Title: Mus musculus Intraflagellar transport protein 20 homolog (Ift20) [Q61025]

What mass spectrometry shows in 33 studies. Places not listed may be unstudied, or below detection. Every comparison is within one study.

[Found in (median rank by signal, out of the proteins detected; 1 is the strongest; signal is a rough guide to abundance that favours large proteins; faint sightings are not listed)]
• glomerulus; no. 2100 of 6300 (1 study)
• round spermatids; no. 2100 of 6100 (2 studies, 1800 to 2500)
• pancreatic islets; no. 2600 of 7000 (2 studies, 2300 to 3000)
• mammary xenograft tumor (Homo sapiens with Mus musculus); no. 3500 of 8100 (1 study)
• testis; no. 3300 of 6400 (2 studies, 2000 to 4500)
• neural progenitor cells; no. 3300 of 6300 (1 study)
• MIN6 cells; no. 4100 of 8300 (1 study)
• iKras PDAC cells; no. 3400 of 5100 (1 study)
• embryonic stem cells; no. 3900 of 6400 (4 studies, 1800 to 4900)
• pancreas; no. 4200 of 7400 (2 studies, 3900 to 4400)
• spermatocytes; no. 4400 of 7000 (1 study)
• B16-F10 cells; no. 4500 of 7400 (1 study)
• B cells; no. 4500 of 7500 (1 study)
• lung; no. 4400 of 6600 (1 study)
• spermatogonia; no. 4700 of 7300 (1 study)
• brain endothelial cells; no. 4700 of 7200 (1 study)
• hippocampal neurons; no. 5000 of 8000 (1 study)
• embryonic fibroblasts; no. 5500 of 8800 (3 studies, 4200 to 5800)
• blood progenitor cells; no. 5500 of 8300 (1 study)
• kidney glomerulus; no. 6000 of 8800 (1 study)

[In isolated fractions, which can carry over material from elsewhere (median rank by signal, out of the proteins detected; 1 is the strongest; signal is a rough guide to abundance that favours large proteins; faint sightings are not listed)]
• kidney, nuclear extract; no. 2100 of 7200 (1 study)

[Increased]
• activated vs naive, in primary B cells from mouse lymph nodes: quantified only in Activated control (n=3)
• Usp30 knockout vs wild type, IL-2 maintained, in in vitro activated cytotoxic T lymphocytes from mouse, maintained in IL-2: 1.5× (n=4)
• wild-type Citrobacter rodentium infection vs uninfected, in intestinal epithelial cells isolated from the colon of mice: 1.3× (n=2)
• IgE and IL-4 vs untreated, in cultured primary mouse mast cells: 1.9× (n=4)
• IL-4 and IL-33 vs untreated, in cultured primary mouse mast cells: 2.5× (n=4)
• IgE, IL-4 and IL-33 vs untreated, in cultured primary mouse mast cells: 1.9× (n=4)
• early pachytene vs zygotene spermatocytes, in sorted male germ cells from mouse testis: 1.6× (n=3)

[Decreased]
• cerulein-induced acute pancreatitis vs sham, in pancreas of mice: 1.8× (n=6)
• 24 h 2D culture of primary hepatocytes vs whole liver, in primary hepatocytes isolated from liver of adult male C57BL/6NTac mice and 2D-cultured vs liver of adult male C57BL/6NTac mice: 3.5× (n=8)
• round spermatids vs late diplotene spermatocytes, in sorted male germ cells from mouse testis: 1.5× (n=3)
• human aromatase overexpression (AROM+) vs wild type, in testis of 11-month-old male mice: 4.1× (n=3)